Chlamydomonas reinhardtii Rhodanese domain-containing protein (CHLRE_05g247450v5)

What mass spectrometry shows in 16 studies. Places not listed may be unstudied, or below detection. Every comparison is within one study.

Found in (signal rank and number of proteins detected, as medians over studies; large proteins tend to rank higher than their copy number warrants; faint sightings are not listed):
cultured cells  no. 970 of 2600 (13 studies, middle half 550 to 1100)

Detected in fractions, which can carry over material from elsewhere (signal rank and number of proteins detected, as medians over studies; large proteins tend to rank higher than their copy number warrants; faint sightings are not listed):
thylakoids, BN-PAGE gel region  no. 52 of 820 (1 study)
cultured cells, thylakoid membranes  no. 210 of 1300 (1 study)

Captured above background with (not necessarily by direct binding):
VIPP1-TurboID pull-down vs mCherry-TurboID, ambient conditions, with added biotin [streptavidin pull-downs of biotinylated proteins from Chlamydomonas reinhardtii UVM4 cells]: 5.1× (n=3)
VIPP2-TurboID pull-down vs mCherry-TurboID, ambient conditions, with added biotin [streptavidin pull-downs of biotinylated proteins from Chlamydomonas reinhardtii UVM4 cells]: 8.1× (n=3)
VIPP1-TurboID pull-down vs mCherry-TurboID, both after 2 mM H2O2 for 4 h, with added biotin [streptavidin pull-downs of biotinylated proteins from Chlamydomonas reinhardtii UVM4 cells]: 4.8× (n=3)
VIPP2-TurboID pull-down vs mCherry-TurboID, both after 2 mM H2O2 for 4 h, with added biotin [streptavidin pull-downs of biotinylated proteins from Chlamydomonas reinhardtii UVM4 cells]: 9.1× (n=3); this study has 2 more such comparisons